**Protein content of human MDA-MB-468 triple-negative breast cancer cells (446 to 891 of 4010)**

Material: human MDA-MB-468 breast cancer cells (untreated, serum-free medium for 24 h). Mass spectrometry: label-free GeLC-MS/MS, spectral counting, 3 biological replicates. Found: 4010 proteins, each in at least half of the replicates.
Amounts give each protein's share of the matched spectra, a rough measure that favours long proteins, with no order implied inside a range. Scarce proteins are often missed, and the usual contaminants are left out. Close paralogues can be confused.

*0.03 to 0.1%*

| gene | protein |
| --- | --- |
| ABCE1 | ATP-binding cassette sub-family E member 1 |
| ACADVL | Very long-chain specific acyl-CoA dehydrogenase, mitochondrial |
| ACAT1 | Acetyl-CoA acetyltransferase, mitochondrial |
| ACIN1 | Apoptotic chromatin condensation inducer in the nucleus |
| ACO1 | Cytoplasmic aconitate hydratase |
| ACOX1 | Peroxisomal acyl-coenzyme A oxidase 1 |
| ACP1 | Low molecular weight phosphotyrosine protein phosphatase |
| ACSL3 | Fatty acid CoA ligase Acsl3 |
| ACSS2 | Acetyl-coenzyme A synthetase, cytoplasmic |
| ACTR2 | Actin-related protein 2 |
| ADAR | Double-stranded RNA-specific adenosine deaminase |
| ADH5 | Alcohol dehydrogenase class-3 |
| ADSS2 | Adenylosuccinate synthetase isozyme 2 |
| AGL | Glycogen debranching enzyme |
| AIFM1 | Apoptosis-inducing factor 1, mitochondrial |
| AIMP1 | Aminoacyl tRNA synthase complex-interacting multifunctional protein 1 |
| AK4 | Adenylate kinase 4, mitochondrial |
| AKR1C1 | Aldo-keto reductase family 1 member C1 |
| ALDH18A1 | Delta-1-pyrroline-5-carboxylate synthase |
| ALDH1A1 | Aldehyde dehydrogenase 1A1 |
| ALDH7A1 | Alpha-aminoadipic semialdehyde dehydrogenase |
| ALDH9A1 | 4-trimethylaminobutyraldehyde dehydrogenase |
| ALYREF | THO complex subunit 4 |
| ANK3/ANK1 | Ankyrin-3 |
| ANP32A/ANP32D/ANP32CP | Acidic leucine-rich nuclear phosphoprotein 32 family member A |
| ANPEP | Aminopeptidase N |
| ANXA11/ANXA13 | Annexin A11 |
| ANXA3 | Annexin A3 |
| ANXA4 | Annexin A4 |
| ANXA6 | Annexin A6 |
| ANXA7 | Annexin A7 |
| ANXA8L1 | Annexin A8-like protein 1 |
| AP1B1 | AP-1 complex subunit beta-1 |
| APEH | Acylamino-acid-releasing enzyme |
| API5 | Apoptosis inhibitor 5 |
| APRT | Adenine phosphoribosyltransferase |
| ARCN1 | Coatomer subunit delta |
| ARHGDIA | Rho GDP-dissociation inhibitor 1 |
| ARHGDIB | Rho GDP-dissociation inhibitor 2 |
| ARPC1B | Actin-related protein 2/3 complex subunit 1B |
| ARPC2 | Actin-related protein 2/3 complex subunit 2 |
| ASNS | Asparagine synthetase [glutamine-hydrolyzing] |
| ASS1 | Argininosuccinate synthase |
| ATP1B1 | Sodium/potassium-transporting ATPase subunit beta-1 |
| ATP5PD | ATP synthase peripheral stalk subunit d, mitochondrial |
| ATP5PO | ATP synthase peripheral stalk subunit OSCP, mitochondrial |
| ATP6V1B1 | V-type proton ATPase subunit B, kidney isoform |
| ATXN2L | Ataxin-2-like protein |
| BCAP31 | B-cell receptor-associated protein 31 |
| BCLAF1 | Bcl-2-associated transcription factor 1 |
| BIRC6 | Dual E2 ubiquitin-conjugating enzyme/E3 ubiquitin-protein ligase BIRC6 |
| BZW2 | eIF5-mimic protein 1 |
| C1QBP | Complement component 1 Q subcomponent-binding protein, mitochondrial |
| CALD1 | Caldesmon |
| CAPG | Macrophage-capping protein |
| CBX3 | Chromobox protein homolog 3 |
| CCAR1 | Cell division cycle and apoptosis regulator protein 1 |
| CD109 | CD109 antigen |
| CDC37 | Hsp90 co-chaperone Cdc37 |
| CDK1 | Cyclin-dependent kinase 1 |
| CDV3 | Protein CDV3 homolog |
| CKMT1A/CKMT2 | Creatine kinase U-type, mitochondrial |
| CLUH | Clustered mitochondria protein homolog |
| CMPK1 | UMP-CMP kinase |
| CNDP2 | Cytosolic non-specific dipeptidase |
| CNN3 | Calponin-3 |
| CNOT1 | CCR4-NOT transcription complex subunit 1 |
| COPE | Coatomer subunit epsilon |
| COPS4 | COP9 signalosome complex subunit 4 |
| COTL1 | Coactosin-like protein |
| COX4I1 | Cytochrome c oxidase subunit 4 isoform 1, mitochondrial |
| CPT1A | Carnitine O-palmitoyltransferase 1, liver isoform |
| CS | Citrate synthase, mitochondrial |
| CSTB | Cystatin-B |
| CTNNB1 | Catenin beta-1 |
| CYFIP1/CYFIP2 | Cytoplasmic FMR1-interacting protein 1 |
| DBI | Acyl-CoA-binding protein |
| DBN1 | Drebrin |
| DCTN1 | Dynactin subunit 1 |
| DDOST | Dolichyl-diphosphooligosaccharide--protein glycosyltransferase 48 kDa subunit |
| DDX18 | ATP-dependent RNA helicase DDX18 |
| DDX27 | Probable ATP-dependent RNA helicase DDX27 |
| DDX42 | ATP-dependent RNA helicase DDX42 |
| DEK | Protein DEK |
| DHCR24 | Delta(24)-sterol reductase |
| DHCR7 | 7-dehydrocholesterol reductase |
| DHX16 | Pre-mRNA-splicing factor ATP-dependent RNA helicase DHX16 |
| DLAT | Dihydrolipoyllysine-residue acetyltransferase component of pyruvate dehydrogenase complex, mitochondrial |
| DLD | Dihydrolipoyl dehydrogenase, mitochondrial |
| DNAAF5 | Dynein axonemal assembly factor 5 |
| DNM1L | Dynamin-1-like protein |
| DYNC1I2/DYNC1I1 | Cytoplasmic dynein 1 intermediate chain 2 |
| ECH1 | Delta(3,5)-Delta(2,4)-dienoyl-CoA isomerase, mitochondrial |
| ECPAS | Proteasome adapter and scaffold protein ECM29 |
| EEA1 | Early endosome antigen 1 |
| EIF2A | Eukaryotic translation initiation factor 2A |
| EIF2S2 | Eukaryotic translation initiation factor 2 subunit 2 |
| EIF3D | Eukaryotic translation initiation factor 3 subunit D |
| EIF3E | Eukaryotic translation initiation factor 3 subunit E |
| EIF3L | Eukaryotic translation initiation factor 3 subunit L |
| EIF4A3 | Eukaryotic initiation factor 4A-III |
| ELAVL1/ELAVL2/ELAVL4 | ELAV-like protein 1 |
| EMD | Emerin |
| EML4 | Echinoderm microtubule-associated protein-like 4 |
| EPB41L2/EPB41L3 | Band 4.1-like protein 2 |
| EPS8L1 | Epidermal growth factor receptor kinase substrate 8-like protein 1 |
| ERP29 | Endoplasmic reticulum resident protein 29 |
| ETF1 | Eukaryotic peptide chain release factor subunit 1 |
| ETFB | Electron transfer flavoprotein subunit beta |
| EWSR1 | RNA-binding protein EWS |
| EXOC4 | Exocyst complex component 4 |
| FAM83H | Protein FAM83H |
| FBL | rRNA 2'-O-methyltransferase fibrillarin |
| FDPS | Farnesyl pyrophosphate synthase |
| FHL2 | Four and a half LIM domains protein 2 |
| FKBP3 | Peptidyl-prolyl cis-trans isomerase FKBP3 |
| FKBP4 | Peptidyl-prolyl cis-trans isomerase FKBP4 |
| FLII | Protein flightless-1 homolog |
| FUS | RNA-binding protein FUS |
| GATD3 | Glutamine amidotransferase-like class 1 domain-containing protein 3, mitochondrial |
| GEMIN5 | Gem-associated protein 5 |
| GLG1 | Golgi apparatus protein 1 |
| GLO1 | Lactoylglutathione lyase |
| GNB1 | Guanine nucleotide-binding protein G(I)/G(S)/G(T) subunit beta-1 |
| GNE | Bifunctional UDP-N-acetylglucosamine 2-epimerase/N-acetylmannosamine kinase |
| GNL1 | Guanine nucleotide-binding protein-like 1 |
| GOLGB1/CGAS | Golgin subfamily B member 1 |
| GOT1 | Aspartate aminotransferase, cytoplasmic |
| GSTO1 | Glutathione S-transferase omega-1 |
| H2BC13/H2BC14/H2BC15/… | Histone H2B type 1-L |
| H3C1/H3C15/H3-3A/… | Histone H3.1 |
| HBS1L | HBS1-like protein |
| HCFC1 | Host cell factor 1 |
| HDGF | Hepatoma-derived growth factor |
| HEATR1 | HEAT repeat-containing protein 1 |
| HINT1 | Adenosine 5'-monophosphoramidase HINT1 |
| HK2 | Hexokinase-2 |
| HM13 | Signal peptide peptidase |
| HMGB2 | High mobility group protein B2 |
| HMGB3 | High mobility group protein B3 |
| HNRNPA0 | Heterogeneous nuclear ribonucleoprotein A0 |
| HNRNPH3 | Heterogeneous nuclear ribonucleoprotein H3 |
| HSD17B12 | Very-long-chain 3-oxoacyl-CoA reductase |
| HSP90AB2P | Putative heat shock protein HSP 90-beta 2 |
| HSPE1 | 10 kDa heat shock protein, mitochondrial |
| IDI1 | Isopentenyl-diphosphate Delta-isomerase 1 |
| IGF2R | Cation-independent mannose-6-phosphate receptor |
| INF2 | Inverted formin-2 |
| ITGAV | Integrin alpha-V |
| KDM1A | Lysine-specific histone demethylase 1A |
| KHDRBS1/KHDRBS2 | KH domain-containing, RNA-binding, signal transduction-associated protein 1 |
| LAP3 | Cytosol aminopeptidase |
| LARP1/LARP1B | La-related protein 1 |
| LDHB/LDHC | L-lactate dehydrogenase B chain |
| LGALS3 | Galectin-3 |
| LGALS3BP | Galectin-3-binding protein |
| LIMA1 | LIM domain and actin-binding protein 1 |
| LMAN2 | Vesicular integral-membrane protein VIP36 |
| LRBA | Lipopolysaccharide-responsive and beige-like anchor protein |
| LRRC59 | Leucine-rich repeat-containing protein 59 |
| LTA4H | Leukotriene A-4 hydrolase |
| MAPRE1 | Microtubule-associated protein RP/EB family member 1 |
| MAT2A/MAT1A | S-adenosylmethionine synthase isoform type-2 |
| MCM5 | DNA replication licensing factor MCM5 |
| MDC1 | Mediator of DNA damage checkpoint protein 1 |
| MIF | Macrophage migration inhibitory factor |
| MTA2 | Metastasis-associated protein MTA2 |
| MTREX | Exosome RNA helicase MTR4 |
| MYBBP1A | Myb-binding protein 1A |
| MYO18A | Unconventional myosin-XVIIIa |
| MYO1B | Unconventional myosin-Ib |
| MYO1D | Unconventional myosin-Id |
| NAA15 | N-alpha-acetyltransferase 15, NatA auxiliary subunit |
| NACA | Nascent polypeptide-associated complex subunit alpha, muscle-specific form |
| NAPA | Alpha-soluble NSF attachment protein |
| NASP | Nuclear autoantigenic sperm protein |
| NAT10 | RNA cytidine acetyltransferase |
| NAXE | NAD(P)H-hydrate epimerase |
| NCAPD2/FKBP4 | Condensin complex subunit 1 |
| NDUFS1 | NADH-ubiquinone oxidoreductase 75 kDa subunit, mitochondrial |
| NIBAN2 | Protein Niban 2 |
| NIPSNAP2 | Protein NipSnap homolog 2 |
| NIT2 | Omega-amidase NIT2 |
| NLRP2/NLRP7 | NACHT, LRR and PYD domains-containing protein 2 |
| NOP2 | 28S rRNA (cytosine(4447)-C(5))-methyltransferase |
| NOP56 | Nucleolar protein 56 |
| NOP58 | Nucleolar protein 58 |
| NSF | Vesicle-fusing ATPase |
| NUDC | Nuclear migration protein nudC |
| NUDT21 | Cleavage and polyadenylation specificity factor subunit 5 |
| NUDT5 | ADP-sugar pyrophosphatase |
| NUP205 | Nuclear pore complex protein Nup205 |
| NUP98 | Nuclear pore complex protein Nup98-Nup96 |
| OGDH | 2-oxoglutarate dehydrogenase complex component E1 |
| OGT | UDP-N-acetylglucosamine--peptide N-acetylglucosaminyltransferase 110 kDa subunit |
| OPA1 | Dynamin-like GTPase OPA1, mitochondrial |
| PABPC4/PABPC4L | Polyadenylate-binding protein 4 |
| PAFAH1B3 | Platelet-activating factor acetylhydrolase IB subunit alpha1 |
| PCBP2/PCBP3 | Poly(rC)-binding protein 2 |
| PCK2/PCK1 | Phosphoenolpyruvate carboxykinase [GTP], mitochondrial |
| PDCD11 | Protein RRP5 homolog |
| PDHB | Pyruvate dehydrogenase E1 component subunit beta, mitochondrial |
| PDLIM5 | PDZ and LIM domain protein 5 |
| PDS5A | Sister chromatid cohesion protein PDS5 homolog A |
| PDS5B | Sister chromatid cohesion protein PDS5 homolog B |
| PHB1 | Prohibitin 1 |
| PHB2 | Prohibitin-2 |
| PIN1/PIN1P1 | Peptidyl-prolyl cis-trans isomerase NIMA-interacting 1 |
| PITPNB | Phosphatidylinositol transfer protein beta isoform |
| PITRM1 | Presequence protease, mitochondrial |
| PKN2 | Serine/threonine-protein kinase N2 |
| PKP3 | Plakophilin-3 |
| PLCG2 | 1-phosphatidylinositol 4,5-bisphosphate phosphodiesterase gamma-2 |
| PLIN3 | Perilipin-3 |
| PLXNB2 | Plexin-B2 |
| PNPT1 | Polyribonucleotide nucleotidyltransferase 1, mitochondrial |
| POLR2B | DNA-directed RNA polymerase II subunit RPB2 |
| POR | NADPH--cytochrome P450 reductase |
| POTEE/POTEKP | POTE ankyrin domain family member E |
| PPM1G | Protein phosphatase 1G |
| PPP1CA | Serine/threonine-protein phosphatase PP1-alpha catalytic subunit |
| PPP1R13L | RelA-associated inhibitor |
| PPP2CA | Serine/threonine-protein phosphatase 2A catalytic subunit alpha isoform |
| PRDX3 | Thioredoxin-dependent peroxide reductase, mitochondrial |
| PRKAR1A | cAMP-dependent protein kinase type I-alpha regulatory subunit |
| PRMT1/PRMT8 | Protein arginine N-methyltransferase 1 |
| PRPF19 | Pre-mRNA-processing factor 19 |
| PRRC2A | Protein PRRC2A |
| PSMA1 | Proteasome subunit alpha type-1 |
| PSMA2 | Proteasome subunit alpha type-2 |
| PSMA3 | Proteasome subunit alpha type-3 |
| PSMA4 | Proteasome subunit alpha type-4 |
| PSMB1 | Proteasome subunit beta type-1 |
| PSMC1 | 26S proteasome regulatory subunit 4 |
| PSMC3 | 26S proteasome regulatory subunit 6A |
| PSMC4 | 26S proteasome regulatory subunit 6B |
| PSMC5 | 26S proteasome regulatory subunit 8 |
| PSMC6 | 26S proteasome regulatory subunit 10B |
| PSMD12 | 26S proteasome non-ATPase regulatory subunit 12 |
| PSMD13 | 26S proteasome non-ATPase regulatory subunit 13 |
| PSMD3 | 26S proteasome non-ATPase regulatory subunit 3 |
| PSMD6 | 26S proteasome non-ATPase regulatory subunit 6 |
| PSME2 | Proteasome activator complex subunit 2 |
| PSPH | Phosphoserine phosphatase |
| PTK7 | Inactive tyrosine-protein kinase 7 |
| PTMA | Prothymosin alpha |
| PUF60 | Poly(U)-binding-splicing factor PUF60 |
| RAB10 | Ras-related protein Rab-10 |
| RAB11B | Ras-related protein Rab-11B |
| RAB14 | Ras-related protein Rab-14 |
| RAB2A | Ras-related protein Rab-2A |
| RAB5C | Ras-related protein Rab-5C |
| RAC1/RAC3 | Ras-related C3 botulinum toxin substrate 1 |
| RANBP1 | Ran-specific GTPase-activating protein |
| RBBP4 | Histone-binding protein RBBP4 |
| RBBP7 | Histone-binding protein RBBP7 |
| RBM14 | RNA-binding protein 14 |
| RBM25 | RNA-binding protein 25 |
| RBM39 | RNA-binding protein 39 |
| RBM4 | RNA-binding protein 4 |
| RBMX/RBMXL2/RBMXL3 | RNA-binding motif protein, X chromosome |
| RCC1 | Regulator of chromosome condensation |
| RCC2 | Protein RCC2 |
| RCN1 | Reticulocalbin-1 |
| RHOA | Transforming protein RhoA |
| RPL13 | Large ribosomal subunit protein eL13 |
| RPL13A/RPL13AP3 | Large ribosomal subunit protein uL13 |
| RPL18 | Large ribosomal subunit protein eL18 |
| RPL21 | Large ribosomal subunit protein eL21 |
| RPL23 | Large ribosomal subunit protein uL14 |
| RPL24 | Large ribosomal subunit protein eL24 |
| RPL27A | Large ribosomal subunit protein uL15 |
| RPL30 | Large ribosomal subunit protein eL30 |
| RPL38 | Large ribosomal subunit protein eL38 |
| RPL8 | Large ribosomal subunit protein uL2 |
| RPL9 | Large ribosomal subunit protein uL6 |
| RPLP2/RPLP1 | Large ribosomal subunit protein P2 |
| RPS12 | Small ribosomal subunit protein eS12 |
| RPS17 | Small ribosomal subunit protein eS17 |
| RPS19 | Small ribosomal subunit protein eS19 |
| RPS27 | Small ribosomal subunit protein eS27 |
| RPS5 | Small ribosomal subunit protein uS7 |
| RPS9 | Small ribosomal subunit protein uS4 |
| RRM1 | Ribonucleoside-diphosphate reductase large subunit |
| RRP1B | Ribosomal RNA processing protein 1 homolog B |
| RTCB | RNA-splicing ligase RtcB homolog |
| RTN4 | Reticulon-4 |
| RTRAF | RNA transcription, translation and transport factor protein |
| S100A10 | Protein S100-A10 |
| SAE1 | SUMO-activating enzyme subunit 1 |
| SAFB2 | Scaffold attachment factor B2 |
| SART1 | U4/U6.U5 tri-snRNP-associated protein 1 |
| SCP2 | Sterol carrier protein 2 |
| SCYL1 | N-terminal kinase-like protein |
| SEC16A | Protein transport protein Sec16A |
| SEC23B | Protein transport protein Sec23B |
| SEC31A | Protein transport protein Sec31A |
| SEC63 | Translocation protein SEC63 homolog |
| SEPTIN2 | Septin-2 |
| SEPTIN7/SEPTIN14 | Septin-7 |
| SERPINB1 | Leukocyte elastase inhibitor |
| SLC12A2/SLC12A1 | Solute carrier family 12 member 2 |
| SLC1A5 | Neutral amino acid transporter B(0) |
| SLC25A13 | Electrogenic aspartate/glutamate antiporter SLC25A13, mitochondrial |
| SLC25A3 | Solute carrier family 25 member 3 |
| SLC25A6 | ADP/ATP translocase 3 |
| SMC2 | Structural maintenance of chromosomes protein 2 |
| SMC4 | Structural maintenance of chromosomes protein 4 |
| SNRNP70 | U1 small nuclear ribonucleoprotein 70 kDa |
| SNRPA1 | U2 small nuclear ribonucleoprotein A' |
| SNRPB/SNRPN | Small nuclear ribonucleoprotein-associated proteins B and B' |
| SNRPD2 | Small nuclear ribonucleoprotein Sm D2 |
| SOD1 | Superoxide dismutase [Cu-Zn] |
| SOD2 | Superoxide dismutase [Mn], mitochondrial |
| SON | Protein SON |
| SQOR | Sulfide:quinone oxidoreductase, mitochondrial |
| SRP72 | Signal recognition particle subunit SRP72 |
| SRPRB | Signal recognition particle receptor subunit beta |
| SRRM2 | Serine/arginine repetitive matrix protein 2 |
| SRRT | Serrate RNA effector molecule homolog |
| SRSF2/SRSF8 | Serine/arginine-rich splicing factor 2 |
| SRSF3 | Serine/arginine-rich splicing factor 3 |
| SSB | Lupus La protein |
| SSBP1 | Single-stranded DNA-binding protein, mitochondrial |
| ST13/ST13P5/ST13P4 | Hsc70-interacting protein |
| STAU1 | Double-stranded RNA-binding protein Staufen homolog 1 |
| STMN1 | Stathmin |
| STOML2 | Stomatin-like protein 2, mitochondrial |
| SUB1 | Activated RNA polymerase II transcriptional coactivator p15 |
| SUPT5H | Transcription elongation factor SPT5 |
| SYNE2 | Nesprin-2 |
| TALDO1 | Transaldolase |
| TCERG1/TCERG1L | Transcription elongation regulator 1 |
| TECR | Very-long-chain enoyl-CoA reductase |
| TFG | Protein TFG |
| THOC2 | THO complex subunit 2 |
| TJP1 | Tight junction protein 1 |
| TJP2 | Tight junction protein 2 |
| TMED10 | Transmembrane emp24 domain-containing protein 10 |
| TOMM22 | Mitochondrial import receptor subunit TOM22 homolog |
| TOP2A | DNA topoisomerase 2-alpha |
| TOP2B | DNA topoisomerase 2-beta |
| TPD52L2 | Tumor protein D54 |
| TPM1 | Tropomyosin alpha-1 chain |
| TPT1 | Translationally-controlled tumor protein |
| TSN | Translin |
| TTLL12 | Tubulin--tyrosine ligase-like protein 12 |
| TUBA1C | Tubulin alpha-1C chain |
| TXLNA | Alpha-taxilin |
| TXNL1 | Thioredoxin-like protein 1 |
| U2AF2 | Splicing factor U2AF 65 kDa subunit |
| U2SURP | U2 snRNP-associated SURP motif-containing protein |
| UBA6 | Ubiquitin-like modifier-activating enzyme 6 |
| UBAP2L | Ubiquitin-associated protein 2-like |
| UBE2L3/UBE2L5 | Ubiquitin-conjugating enzyme E2 L3 |
| UFL1 | E3 UFM1-protein ligase 1 |
| UGP2 | UTP--glucose-1-phosphate uridylyltransferase |
| UQCRC1 | Cytochrome b-c1 complex subunit 1, mitochondrial |
| USP10 | Ubiquitin carboxyl-terminal hydrolase 10 |
| USP24 | Ubiquitin carboxyl-terminal hydrolase 24 |
| USP9X | Ubiquitin carboxyl-terminal hydrolase 9X |
| WARS1 | Tryptophan--tRNA ligase, cytoplasmic |
| XPO5 | Exportin-5 |
| XPOT | Exportin-T |
| YWHAH | 14-3-3 protein eta |
| ZFR | Zinc finger RNA-binding protein |
| ZMPSTE24 | CAAX prenyl protease 1 homolog |
| ZNF185 | Zinc finger protein 185 |
| ZNRD2 | Protein ZNRD2 |

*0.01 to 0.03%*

| gene | description |
| --- | --- |
| ACACA | Acetyl-CoA carboxylase 1 |
| AGPS | Alkyldihydroxyacetonephosphate synthase, peroxisomal |
| AHCYL1/AHCYL2 | S-adenosylhomocysteine hydrolase-like protein 1 |
| AHSA1 | Activator of 90 kDa heat shock protein ATPase homolog 1 |
| AP3B1/AP3B2 | AP-3 complex subunit beta-1 |
| ARHGEF1 | Rho guanine nucleotide exchange factor 1 |
| ARHGEF2/RGPD1/RGPD2/… | Rho guanine nucleotide exchange factor 2 |
| ATXN10 | Ataxin-10 |
| CARMIL1 | F-actin-uncapping protein LRRC16A |
| CC2D1A | Coiled-coil and C2 domain-containing protein 1A |
| CCDC124 | Coiled-coil domain-containing protein 124 |
| CD2AP | CD2-associated protein |
| CDH1 | Cadherin-1 |
| CEBPZ | CCAAT/enhancer-binding protein zeta |
| CNN2 | Calponin-2 |
| CORO1C/CORO6 | Coronin-1C |
| CUL4B | Cullin-4B |
| CYCS | Cytochrome c |
| DDAH2 | Putative hydrolase DDAH2 |
| DDT/DDTL | D-dopachrome decarboxylase |
| DDX6 | Probable ATP-dependent RNA helicase DDX6 |
| DKC1 | H/ACA ribonucleoprotein complex subunit DKC1 |
| DNAJB1 | DnaJ homolog subfamily B member 1 |
| EEF1E1 | Eukaryotic translation elongation factor 1 epsilon-1 |
| EIF3M | Eukaryotic translation initiation factor 3 subunit M |
| EIF6 | Eukaryotic translation initiation factor 6 |
| ETFA | Electron transfer flavoprotein subunit alpha, mitochondrial |
| ETHE1 | Persulfide dioxygenase ETHE1, mitochondrial |
| FAM120A | Constitutive coactivator of PPAR-gamma-like protein 1 |
| FARSB | Phenylalanine--tRNA ligase beta subunit |
| FEN1 | Flap endonuclease 1 |
| FUBP3 | Far upstream element-binding protein 3 |
| GDI1 | Rab GDP dissociation inhibitor alpha |
| GGCT | Gamma-glutamylcyclotransferase |
| GPT2/GPT | Alanine aminotransferase 2 |
| GSTK1 | Glutathione S-transferase kappa 1 |
| HIBADH | 3-hydroxyisobutyrate dehydrogenase, mitochondrial |
| HLA-A | HLA class I histocompatibility antigen, A alpha chain |
| HNRNPDL | Heterogeneous nuclear ribonucleoprotein D-like |
| HSPBP1 | Hsp70-binding protein 1 |
| HTATSF1 | 17S U2 SnRNP complex component HTATSF1 |
| IDE | Insulin-degrading enzyme |
| ITPA | Inosine triphosphate pyrophosphatase |
| KPNA2 | Importin subunit alpha-1 |
| LAD1 | Ladinin-1 |
| LRRFIP1 | Leucine-rich repeat flightless-interacting protein 1 |
| LUC7L2 | Putative RNA-binding protein Luc7-like 2 |
| MANF | Mesencephalic astrocyte-derived neurotrophic factor |
| MARCKS | Myristoylated alanine-rich C-kinase substrate |
| MAT2B | Methionine adenosyltransferase 2 subunit beta |
| MOV10 | Helicase MOV-10 |
| MTCH2 | Mitochondrial carrier homolog 2 |
| NAGK | N-acetyl-D-glucosamine kinase |
| NDUFS3 | NADH dehydrogenase [ubiquinone] iron-sulfur protein 3, mitochondrial |
| NIPSNAP1 | Protein NipSnap homolog 1 |
| PCMT1 | Protein-L-isoaspartate(D-aspartate) O-methyltransferase |
| PRPF40A | Pre-mRNA-processing factor 40 homolog A |
| PSMB2 | Proteasome subunit beta type-2 |
| PSMB3 | Proteasome subunit beta type-3 |
| PSMB4 | Proteasome subunit beta type-4 |
| PSME3 | Proteasome activator complex subunit 3 |
| RPL11 | Large ribosomal subunit protein uL5 |
| RPL19 | Large ribosomal subunit protein eL19 |
| RPL26 | Large ribosomal subunit protein uL24 |
| RPS20 | Small ribosomal subunit protein uS10 |
| RPS25 | Small ribosomal subunit protein eS25 |
| S100A8 | Protein S100-A8 |
| SAR1A | Small COPII coat GTPase SAR1A |
| SF1 | Splicing factor 1 |
| SLC25A11 | Mitochondrial 2-oxoglutarate/malate carrier protein |
| SNRPA | U1 small nuclear ribonucleoprotein A |
| SRSF9 | Serine/arginine-rich splicing factor 9 |
| TMED9 | Transmembrane emp24 domain-containing protein 9 |
| TPD52 | Tumor protein D52 |
| UBE2N | Ubiquitin-conjugating enzyme E2 N |
| XRN2 | 5'-3' exoribonuclease 2 |
| YKT6 | Synaptobrevin homolog YKT6 |